== Rattus norvegicus Sh3glb1 – Endophilin-B1 ==

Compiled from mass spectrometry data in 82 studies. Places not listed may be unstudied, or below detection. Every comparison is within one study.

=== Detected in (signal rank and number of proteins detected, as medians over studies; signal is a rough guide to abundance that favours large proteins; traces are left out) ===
- spermatids | #520 of 4200 (1 study)
- spermatocytes | #560 of 4300 (1 study)
- oligodendrocyte precursor cells | #600 of 3400 (1 study)
- right atrium | #830 of 5700 (1 study)
- heart ventricle | #520 of 2100 (1 study)
- left ventricle | #860 of 5400 (1 study)
- left atrium | #890 of 5600 (1 study)
- right ventricle | #690 of 3200 (2 studies, 590 to 790)
- cerebellar white matter | #870 of 4900 (1 study)
- testis | #730 of 3000 (4 studies, 650 to 820)
- INS-1 cells | #950 of 5000 (1 study)
- cerebellum molecular layer | #970 of 5100 (1 study)
- Sertoli cells | #960 of 4400 (1 study)
- spinal cord | #1200 of 6200 (3 studies, 720 to 2600)
- cultured neuronal cells | #1200 of 6300 (1 study)
- cortical neurons | #910 of 3300 (2 studies, 730 to 1100)
- C6 cells | #600 of 1300 (1 study)
- INS-1 832/13 cells | #940 of 3200 (1 study)
- lung | #1200 of 5100 (3 studies, 880 to 2400)
- heart left ventricle | #1000 of 3300 (4 studies, 600 to 1100)
- medial prefrontal cortex | #1200 of 4500 (1 study)
- cardiomyocytes | #1000 of 3000 (3 studies, 720 to 1600)
- spleen | #970 of 2600 (1 study)
- frontal cortex | #1400 of 5800 (2 studies, 530 to 2400)
- heart | #890 of 2100 (11 studies, middle half 830 to 1100)
- cardiac fibroblasts | #1000 of 2800 (1 study)
- visual cortex | #850 of 1900 (1 study)
- astrocytes | #1300 of 3700 (1 study)
- NR8383 cells | #1300 of 3700 (2 studies, 850 to 1800)
- trigeminal ganglion | #1600 of 4800 (1 study)
- primitive heart tube | #2000 of 7100 (1 study)
- PC12 cells | #1400 of 3600 (3 studies, 820 to 2400)
- INS-1E cells | #1900 of 6300 (2 studies, 1000 to 2800)
- muscle | #930 of 1400 (1 study)
- skeletal muscle | #1300 of 2600 (2 studies, 960 to 1600)
- lateral septum | #1500 of 3800 (1 study)
- nucleus accumbens | #2000 of 5900 (2 studies, 1800 to 2200)
- RCS cells | #1600 of 3400 (1 study)
- brain | #1500 of 2800 (6 studies, 1400 to 2100)
- hippocampus | #1900 of 4600 (8 studies, middle half 1500 to 2100)
- neurointermediate lobe of pituitary | #2400 of 7400 (2 studies, 1900 to 2900)
- liver | #1800 of 3700 (5 studies, 1400 to 2900)
- bone marrow mesenchymal stromal cells | #2500 of 7300 (1 study)
- kidney | #2100 of 5100 (5 studies, 1600 to 2700)
- submandibular gland | #2100 of 4700 (1 study)
- thymus | #1900 of 3800 (1 study)
- kidney tubules | #2400 of 5900 (1 study)
- medial amygdala | #2300 of 4500 (1 study)
- glomerulus | #2700 of 6200 (1 study)
- neocortex | #2000 of 3300 (1 study)
- heart primordium | #3000 of 7200 (1 study)
- prostate | #2300 of 3900 (1 study)
- atrial cardiomyocytes | #2600 of 4400 (1 study)
- R28 cells | #2900 of 4200 (1 study)

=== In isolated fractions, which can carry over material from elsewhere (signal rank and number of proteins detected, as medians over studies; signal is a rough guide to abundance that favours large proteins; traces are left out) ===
- brain, synaptic vesicles | #140 of 3200 (1 study)
- right ventricle, mitochondria | #610 of 2500 (1 study)
- INS-1E cells, cytoplasm | #1600 of 6800 (1 study)

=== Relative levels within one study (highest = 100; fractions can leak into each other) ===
- testis 100, heart 63, lung 59, spleen 46, down to liver 13
- testis 100, lung 54, skeletal muscle 36, kidney 20
- fractions of INS-1E cells: cytoplasm 100, whole 44, membranes 11, nucleus 8

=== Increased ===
- membrane-enriched fraction of rat L6 myoblast cell line differentiated into myotubes; 3 days of differentiation vs undifferentiated myoblasts: 1.4-fold (n=3)
- membrane-enriched fraction of rat L6 myoblast cell line differentiated into myotubes; 7-day myotubes vs undifferentiated myoblasts: 1.3-fold (n=3)

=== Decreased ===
- neonatal rat ventricular myocytes in culture; Tbx18 transduction vs GFP transduction: 1.4-fold (n=5)

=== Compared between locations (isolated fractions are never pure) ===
- Rattus norvegicus brain; synaptic vesicle fraction vs synaptosome fraction: 1.7-fold higher (n=3)
- Rattus norvegicus INS-1E cells; cytoplasm vs total lysate: 1.7-fold higher (n=3)
- Rattus norvegicus INS-1E cells; membrane fraction vs total lysate: 4.6-fold lower (n=3)
- Rattus norvegicus INS-1E cells; nucleus vs total lysate: 5.6-fold lower (n=3)
- Rattus norvegicus; kidney vs lung: 3-fold lower (n=8, technical repeats)
- Rattus norvegicus; liver vs brain: 2.6-fold lower (n=8, technical repeats)
- Rattus norvegicus; lung vs kidney: 2.4-fold higher (n=4)
- Rattus norvegicus; skeletal muscle vs liver, both fresh frozen: 4-fold higher (n=4)
- Rattus norvegicus; leg muscle vs kidney: 1.9-fold higher (n=4)
- Rattus norvegicus; testis vs liver, both fresh frozen: 9.3-fold higher (n=4)
- Rattus norvegicus; testis vs kidney: 5.1-fold higher (n=4)